## TOM1 (Target of myb1 membrane trafficking protein) in Macaca fascicularis [G7PFA5]

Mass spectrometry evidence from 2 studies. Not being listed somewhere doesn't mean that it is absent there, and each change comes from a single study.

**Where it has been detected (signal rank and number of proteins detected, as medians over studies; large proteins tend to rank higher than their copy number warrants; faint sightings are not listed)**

- cerebral cortex: no. 1400 of 5300 (1 study)
- spinal cord: no. 1900 of 5200 (1 study)

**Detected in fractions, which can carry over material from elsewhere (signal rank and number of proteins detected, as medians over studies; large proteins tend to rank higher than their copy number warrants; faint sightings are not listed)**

- cerebral cortex, synaptosomes: no. 1100 of 7900 (1 study)